**Ubiquitin-like-conjugating enzyme ATG3 (ATG3), Homo sapiens [Q9NT62] (entries 1 to 270 of 812)**

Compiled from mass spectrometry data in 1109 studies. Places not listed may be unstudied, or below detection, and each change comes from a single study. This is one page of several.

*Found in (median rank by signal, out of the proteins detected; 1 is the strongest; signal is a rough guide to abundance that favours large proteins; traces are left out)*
  reticulocytes — no. 230 of 1200 (1 study)
  trophectoderm-like cells — no. 720 of 8600 (1 study)
  red blood cells — no. 240 of 840 (3 studies, 220 to 340)
  HEL cells — no. 630 of 5500 (1 study)
  urinary bladder — no. 580 of 4600 (1 study)
  U1 cells (Homo sapiens with Human immunodeficiency virus 1) — no. 760 of 6400 (1 study)
  bone marrow reticulocytes — no. 390 of 1700 (1 study)
  blastocyst — no. 760 of 5800 (1 study)
  mature monocyte-derived dendritic cells — no. 620 of 3800 (1 study)
  glioma stem cells — no. 850 of 7000 (3 studies, 320 to 2400)
  MM6 cells — no. 800 of 5900 (1 study)
  MFM223 and MDA-MB-231 cells — no. 900 of 6900 (1 study)
  MNT-1 cells — no. 820 of 5800 (2 studies, 530 to 1100)
  germinal vesicle oocytes — no. 840 of 6000 (1 study)
  2-cell embryo — no. 860 of 6100 (1 study)
  leukemic stem/progenitor cells — no. 970 of 7800 (1 study)
  HCC1937 cells — no. 700 of 4100 (1 study)
  monocyte-derived mature dendritic cells (Homo sapiens with Human alphaherpesvirus 2) — no. 700 of 3900 (1 study)
  naive pluripotent stem cells — no. 740 of 4300 (1 study)
  mature monocyte-derived dendritic cells (Homo sapiens with human herpesvirus 2) — no. 710 of 3800 (1 study)
  monocyte-derived mature dendritic cells — no. 720 of 3900 (1 study)
  monocyte-derived macrophages — no. 840 of 5000 (8 studies, middle half 730 to 1300)
  Mono-Mac-6 cells — no. 930 of 6000 (1 study)
  monocytes — no. 650 of 2900 (4 studies, 530 to 1100)
  neutrophils — no. 680 of 3100 (4 studies, 540 to 990)
  monocyte-derived mature dendritic cells (Homo sapiens with Human alphaherpesvirus 1) — no. 770 of 3900 (1 study)
  mature monocyte-derived dendritic cells (Homo sapiens with human herpesvirus 1) — no. 760 of 3800 (1 study)
  OCI-AML2 cells — no. 900 of 5200 (2 studies, 650 to 1200)
  spleen — no. 710 of 3200 (1 study)
  NT2 cells — no. 1000 of 6100 (2 studies, 630 to 1400)
  low-density neutrophils — no. 740 of 3200 (1 study)
  mobilized peripheral blood CD34+ cells — no. 1200 of 8300 (1 study)
  SNU-C5 cells (Homo sapiens with Escherichia coli) — no. 1300 of 9100 (1 study)
  U937 cells — no. 1000 of 5400 (6 studies, 680 to 1500)
  SNU-C5 cells — no. 1200 of 8000 (1 study)
  PL-21 cells — no. 1100 of 5700 (1 study)
  SQ20B cells — no. 800 of 3200 (1 study)
  RPMI-8226 cells — no. 1100 of 6200 (2 studies, 1000 to 1200)
  SK-HEP-1 cells — no. 860 of 3600 (1 study)
  H1299 cells — no. 1200 of 7300 (3 studies, 1000 to 2600)
  AC16 cells — no. 1200 of 6500 (2 studies, 1100 to 1200)
  skin organoid epidermis — no. 1200 of 7100 (1 study)
  MD55A3 cells — no. 1300 of 7700 (1 study)
  SK-N-BE(2)-C cells — no. 1000 of 4700 (1 study)
  lymphoma cell lines — no. 1400 of 9100 (1 study)
  macrophages — no. 900 of 3600 (2 studies, 870 to 940)
  peripheral blood mononuclear cells — no. 1200 of 5900 (5 studies, 860 to 2900)
  GSC456 glioblastoma stem cells — no. 1300 of 7000 (1 study)
  EA.hy926 cells — no. 1300 of 7900 (2 studies, 1300 to 1400)
  JSQ-3 cells — no. 870 of 3300 (1 study)
  blood — no. 890 of 3400 (1 study)
  OCI cells — no. 820 of 2900 (1 study)
  Panc 10.05 cells — no. 1100 of 5500 (1 study)
  DAOY cells — no. 1200 of 5900 (2 studies, 1100 to 1300)
  pericytes (Homo sapiens with Severe acute respiratory syndrome coronavirus 2) — no. 1200 of 6500 (1 study)
  dermal microvascular endothelial cells — no. 1300 of 6700 (2 studies, 940 to 1600)
  blood neutrophils — no. 950 of 3500 (10 studies, middle half 800 to 1200)
  SIG-M5 cells — no. 1200 of 5800 (1 study)
  SK-MEL-239 cells — no. 1100 of 4700 (1 study)
  pancreatic cancer cells — no. 1400 of 7000 (2 studies, 1300 to 1400)
  SW1990 cells — no. 1400 of 7000 (1 study)
  HT-1080 cells — no. 1200 of 5000 (5 studies, 900 to 1800)
  AMO-1 cells — no. 1000 of 3900 (2 studies, 630 to 1400)
  OPM-2 cells — no. 1500 of 8100 (1 study)
  MM.1S cells — no. 1300 of 5600 (8 studies, middle half 1200 to 1500)
  liver metastasis — no. 1400 of 7000 (1 study)
  circulating osteoprogenitor cells — no. 890 of 2900 (1 study)
  1321N1 cells — no. 1700 of 11000 (1 study)
  SNU-387 cells — no. 1300 of 6300 (2 studies, 1100 to 1600)
  SCC61 cells — no. 970 of 3300 (1 study)
  MV4-11 cells — no. 1300 of 6300 (6 studies, 1200 to 1900)
  low-grade serous ovarian cancer cells — no. 980 of 3400 (1 study)
  pancreatic stellate cells — no. 1100 of 4200 (1 study)
  ES-2 cells — no. 1200 of 4800 (1 study)
  A375R cells — no. 1300 of 5600 (1 study)
  microglia — no. 1500 of 7200 (1 study)
  pericytes (Homo sapiens with Human immunodeficiency virus 1 with Severe acute respiratory syndrome coronavirus 2) — no. 1400 of 6500 (1 study)
  MDA-MB-415 cells — no. 1100 of 4000 (1 study)
  A431/CCKBR cells — no. 1000 of 3500 (1 study)
  OVCAR-8 cells — no. 1400 of 6000 (3 studies, 970 to 1900)
  LM3 cells — no. 1300 of 5300 (1 study)
  OMM2.5 cells — no. 1000 of 3400 (1 study)
  sperm — no. 1200 of 5000 (5 studies, 940 to 1700)
  cholangiocytes — no. 1600 of 7500 (1 study)
  Jurkat cells — no. 1400 of 5900 (18 studies, middle half 1200 to 1900)
  low-grade serous ovarian carcinoma cell lines — no. 1300 of 5500 (1 study)
  SKM-1 cells — no. 1400 of 6000 (1 study)
  monocyte-derived dendritic cells — no. 840 of 2100 (1 study)
  SK-MEL-28 cells — no. 1900 of 11000 (1 study)
  MOLM-13 cells — no. 1400 of 5800 (3 studies, 1100 to 1600)
  BJ-5ta cells — no. 1500 of 6400 (1 study)
  coronary artery smooth muscle cells — no. 1100 of 3600 (2 studies, 1000 to 1200)
  T-ALL cells — no. 1600 of 7500 (1 study)
  foreskin fibroblasts — no. 1600 of 7200 (1 study)
  HT-29 cells — no. 1600 of 7500 (5 studies, 1400 to 2100)
  OE19 cells — no. 1100 of 3200 (1 study)
  bronchoalveolar lavage fluid — no. 1300 of 4600 (1 study)
  BT-20 cells — no. 1500 of 6000 (2 studies, 420 to 2500)
  Ramos cells — no. 1400 of 5500 (4 studies, 1100 to 2600)
  epithelial cells — no. 1000 of 2900 (1 study)
  BEAS-2B cells — no. 1400 of 5100 (2 studies, 1100 to 1600)
  U-87 MG cells — no. 1400 of 5200 (4 studies, 920 to 2400)
  SCaBER cells — no. 1400 of 5400 (1 study)
  Panc-1 cells — no. 1400 of 5600 (8 studies, middle half 1200 to 1600)
  monocytes (Homo sapiens with Zika virus) — no. 1000 of 2800 (1 study)
  HCCLM3 cells — no. 1500 of 5800 (1 study)
  osteosarcoma cells — no. 1600 of 7100 (1 study)
  infected red blood cells (Plasmodium falciparum with Homo sapiens) — no. 860 of 1900 (1 study)
  skin-derived mast cells — no. 1300 of 4100 (1 study)
  osteoblasts — no. 1700 of 7100 (1 study)
  NIH:OVCAR-3 cells — no. 1400 of 4900 (1 study)
  gingival crevicular fluid (Homo sapiens with microbial community) — no. 980 of 2500 (1 study)
  dermal fibroblasts — no. 1500 of 5700 (9 studies, middle half 1200 to 2400)
  Caki-1 cells — no. 1000 of 2800 (2 studies, 250 to 1800)
  AGS cells — no. 1500 of 5300 (3 studies, 1400 to 1900)
  BeWo b30 cells — no. 1300 of 4000 (1 study)
  WM239A cells — no. 1700 of 7200 (1 study)
  bone marrow mesenchymal stem cells — no. 1500 of 5500 (2 studies)
  PC-3 and PC-3M cells — no. 1000 of 2600 (1 study)
  blood platelets — no. 1100 of 3200 (3 studies, 890 to 1300)
  NT2-D1 cells — no. 1400 of 4800 (1 study)
  SW1463 cells — no. 1900 of 8600 (1 study)
  mural thrombus — no. 850 of 1700 (1 study)
  THP-1 macrophages — no. 1400 of 4800 (8 studies, middle half 1300 to 1800)
  HL-60 cells — no. 1400 of 4800 (4 studies, 1100 to 2800)
  BJ fibroblasts — no. 1000 of 2500 (1 study)
  differentiated neural progenitor cells — no. 1600 of 5900 (1 study)
  giant cell tumor of bone cells — no. 1700 of 7000 (1 study)
  intervertebral disc — no. 770 of 1400 (1 study)
  vertebra — no. 1600 of 5700 (1 study)
  CaOV3 cells — no. 1500 of 5000 (1 study)
  CD4+ T cells — no. 1500 of 5300 (2 studies, 1100 to 1900)
  HCT-15 cells — no. 1600 of 5900 (2 studies, 900 to 2300)
  SKOV3-IP1 cells — no. 1700 of 6300 (1 study)
  dermal lymphatic endothelial cells — no. 1400 of 4600 (1 study)
  HPAC cells — no. 1600 of 6100 (1 study)
  ML-2 cells — no. 1600 of 5800 (1 study)
  hTERT RPE-1 cells — no. 1800 of 7100 (3 studies, 1700 to 2500)
  H4 neuroglioma cells — no. 1200 of 3500 (1 study)
  breast — no. 1600 of 5900 (3 studies, 1200 to 2900)
  HMy2.C1R cells — no. 1900 of 7700 (1 study)
  tear fluid — no. 1200 of 3000 (5 studies, 720 to 1800)
  HaCaT cells — no. 1600 of 5800 (5 studies, 690 to 2400)
  LX-2 cells — no. 1800 of 7300 (2 studies, 1700 to 1900)
  A549 cells (Homo sapiens with Simian adenovirus Y25 with Severe acute respiratory syndrome coronavirus 2) — no. 1700 of 6400 (1 study)
  A2780 cells — no. 1900 of 7300 (3 studies, 1600 to 2100)
  umbilical vein endothelial cells — no. 1600 of 5600 (4 studies, 1200 to 2200)
  pluripotent stem cells — no. 1600 of 5600 (1 study)
  PC-3 cells — no. 1700 of 5800 (10 studies, middle half 1300 to 1800)
  Ishikawa cells — no. 1600 of 5400 (2 studies, 1500 to 1700)
  platelets — no. 1300 of 3500 (3 studies, 750 to 2100)
  endometrium — no. 1400 of 4000 (1 study)
  SW620 cells — no. 1800 of 6700 (4 studies, 1200 to 2800)
  dental pulp stem cells — no. 1400 of 4400 (1 study)
  bone marrow mesenchymal progenitor cells — no. 1300 of 3500 (1 study)
  COR-L24 cells — no. 2000 of 8500 (1 study)
  U2OS cells — no. 1600 of 5400 (17 studies, middle half 1500 to 1900)
  MOLT-4 cells — no. 1600 of 5600 (2 studies, 1600 to 1700)
  tumor interstitial fluid — no. 1000 of 2200 (1 study)
  SK-BR-3 cells — no. 1600 of 5600 (3 studies, 1100 to 3300)
  oocytes — no. 970 of 1900 (1 study)
  carotid atherosclerotic plaque — no. 1500 of 4400 (1 study)
  skull — no. 1400 of 4200 (2 studies, 1000 to 1900)
  temporal cortex — no. 1500 of 4800 (2 studies, 1400 to 1700)
  K562 cells — no. 1700 of 5900 (23 studies, middle half 1500 to 2200)
  KM12 cells — no. 1600 of 5500 (2 studies, 1200 to 2100)
  PLB-985 cells — no. 1700 of 5900 (1 study)
  NB4 cells — no. 1600 of 4900 (2 studies, 1300 to 1800)
  HaCaT cells (Homo sapiens with Human alphaherpesvirus 1) — no. 1700 of 5800 (1 study)
  kidney tubular epithelial cells — no. 2100 of 9200 (1 study)
  synovial fibroblasts — no. 1400 of 4100 (2 studies, 1000 to 1800)
  hematopoietic stem cells — no. 1300 of 3500 (1 study)
  MRC-5 cells — no. 1500 of 4700 (2 studies, 1200 to 1800)
  RPE1 cells — no. 1400 of 3800 (4 studies, 1000 to 1600)
  LP-1 cells — no. 2000 of 8100 (1 study)
  EOL-1 cells — no. 1700 of 5900 (1 study)
  AML cells — no. 1700 of 5800 (4 studies, 1500 to 1900)
  iPSC-derived microglia — no. 1600 of 4800 (4 studies, 1100 to 2800)
  organotypic epidermis — no. 1900 of 6700 (1 study)
  MelJuSo cells — no. 1600 of 5000 (2 studies, 1200 to 2100)
  esophagus — no. 1600 of 4600 (4 studies, 1300 to 3700)
  HMEC-1 cells — no. 1300 of 3300 (1 study)
  Ewing sarcoma cells — no. 2000 of 7300 (1 study)
  SaOS-2 cells — no. 1700 of 5400 (2 studies, 1500 to 1900)
  LNCaP cells — no. 1800 of 6100 (6 studies, 1500 to 2500)
  colon cancer cells — no. 1800 of 6100 (1 study)
  fibroblasts (Homo sapiens with human cytomegalovirus) — no. 1900 of 6600 (1 study)
  SK-OV-3 cells — no. 1500 of 4400 (4 studies, 1200 to 1800)
  testis — no. 1800 of 5700 (1 study)
  THP-1 cells — no. 1500 of 4400 (19 studies, middle half 1300 to 1900)
  MIA PaCa-2 cells — no. 1700 of 5600 (10 studies, middle half 1500 to 2200)
  HMC3 cells — no. 2100 of 8100 (2 studies, 1100 to 3100)
  NCI-H660 cells — no. 2300 of 9500 (1 study)
  intervertebral disc (Homo sapiens with Mycobacterium tuberculosis) — no. 870 of 1400 (1 study)
  WPMY-1 cells — no. 1300 of 3100 (1 study)
  jejunal mucosa — no. 1900 of 6400 (1 study)
  sputum — no. 1200 of 2600 (1 study)
  KMS-34 cells — no. 1600 of 4700 (1 study)
  iPS cells — no. 2000 of 7100 (2 studies, 1800 to 2200)
  Hs 578T cells — no. 1800 of 5600 (2 studies, 1300 to 2200)
  endothelial colony forming cells — no. 2100 of 8300 (1 study)
  adrenal gland — no. 1900 of 6300 (3 studies, 1400 to 2400)
  colorectal cancer organoids — no. 1900 of 6300 (2 studies, 1800 to 2000)
  iPSC-derived dopaminergic neurons — no. 2200 of 8800 (1 study)
  A375 cells — no. 1800 of 5900 (14 studies, middle half 1500 to 2300)
  luminal progenitor cells — no. 1800 of 5800 (1 study)
  HEL92.1.7 cells — no. 1800 of 5800 (1 study)
  OCI-AML3 cells — no. 1600 of 4300 (3 studies, 1500 to 1700)
  SUM159PT cells — no. 1800 of 5600 (5 studies, 1600 to 2800)
  A673 cells — no. 1800 of 5900 (2 studies, 1400 to 2300)
  HK-2 cells (Homo sapiens with Severe acute respiratory syndrome coronavirus 2) — no. 1600 of 4300 (1 study)
  MRC-5 cells (Homo sapiens with Simian adenovirus Y25 with Severe acute respiratory syndrome coronavirus 2) — no. 1800 of 5900 (1 study)
  pericytes — no. 1900 of 6500 (1 study)
  OCI-AML5 cells — no. 1800 of 5900 (1 study)
  SUIT-2.028 cells — no. 1000 of 1700 (1 study)
  RS4;11 cells — no. 1800 of 5800 (1 study)
  OV81.2 cells — no. 2000 of 7200 (1 study)
  CD34+ hematopoietic stem/progenitor cells — no. 2000 of 7000 (1 study)
  HEK293T cells — no. 1800 of 5400 (43 studies, middle half 1300 to 2300)
  NCH82 cells — no. 1200 of 2600 (1 study)
  T47D cells — no. 1700 of 4800 (7 studies, 500 to 3100)
  N/TERT keratinocytes — no. 1700 of 4700 (1 study)
  JHOC-5 cells — no. 2000 of 6900 (2 studies, 1700 to 2400)
  cortical organoids — no. 1700 of 4900 (4 studies, 1700 to 1900)
  ChiPS4 cells — no. 1500 of 3900 (1 study)
  Expi293F cells — no. 1400 of 3400 (1 study)
  QH cells — no. 1500 of 3500 (1 study)
  exocrine pancreas — no. 1900 of 5800 (2 studies)
  LNCaP AI cells — no. 2000 of 6700 (1 study)
  jejunal enterocytes — no. 2000 of 6200 (1 study)
  H441 cells — no. 2200 of 7700 (2 studies, 2000 to 2400)
  hippocampal graft (Homo sapiens with Mus musculus) — no. 2200 of 7600 (1 study)
  UT-7 cells — no. 1900 of 5900 (1 study)
  UM-UC-3 cells — no. 1600 of 4100 (2 studies, 1400 to 1800)
  bone marrow mesenchymal stromal cells — no. 1700 of 4800 (2 studies, 1700 to 1800)
  KG-1 cells — no. 2000 of 6000 (1 study)
  brain endothelial cells — no. 2300 of 8500 (1 study)
  LS180 cells — no. 2600 of 11000 (1 study)
  GAMG cells — no. 2100 of 7000 (2 studies, 1500 to 2800)
  KURAMOCHI cells — no. 1800 of 5100 (1 study)
  cartilage chondrocytes — no. 1400 of 3100 (1 study)
  brain microvascular endothelial cells — no. 1800 of 4900 (5 studies, 1400 to 1900)
  embryonic stem cells — no. 2200 of 7200 (5 studies, 1800 to 3700)
  Calu-3 cells (Homo sapiens with Severe acute respiratory syndrome coronavirus 2) — no. 2200 of 7400 (4 studies, 1900 to 3400)
  soleus muscle — no. 1800 of 4700 (2 studies, 1100 to 2400)
  femoral artery — no. 1600 of 3600 (1 study)
  lung endothelial cells — no. 2400 of 8500 (1 study)
  sensorimotor cortex — no. 1500 of 3200 (1 study)
  temporal lobe — no. 1600 of 3800 (1 study)
  SU-DIPGXIII cells — no. 1300 of 2600 (1 study)
  brain — no. 1800 of 4900 (4 studies, 1200 to 2500)
  NCI-H838 cells — no. 1500 of 3100 (1 study)
  MEG-01 cells — no. 2200 of 7300 (2 studies, 2000 to 2500)
  THP-1 cells (Homo sapiens with Semliki Forest virus) — no. 1800 of 4900 (1 study)
  TIG-3 cells — no. 2100 of 6700 (1 study)
  articular chondrocytes — no. 2200 of 7200 (1 study)
  MDA-MB-436 cells — no. 1100 of 1600 (1 study)
  U251 cells — no. 1900 of 5400 (3 studies, 1800 to 2400)
  cardiac fibroblasts — no. 1500 of 3200 (2 studies, 1300 to 1600)
  cerebral organoids — no. 2100 of 6100 (7 studies, 1400 to 3000)
  bone marrow — no. 1600 of 3800 (2 studies, 940 to 2300)
  LS1034 cells — no. 2300 of 7900 (1 study)
  H1792 cells — no. 1400 of 2900 (1 study)
  liver endothelial cells — no. 2400 of 8400 (1 study)
  22Rv1 cells — no. 1900 of 5200 (7 studies, 1300 to 2800)
  bone marrow leukemic blasts — no. 1200 of 2200 (1 study)
  THP-1 cells (Homo sapiens with Mycobacterium marinum) — no. 1500 of 3100 (1 study)
  glioblastoma tumor — no. 1500 of 3100 (1 study)
  neuroblastoma cells — no. 1600 of 3800 (1 study)
  RKO cells — no. 2100 of 6500 (6 studies, 1200 to 2900)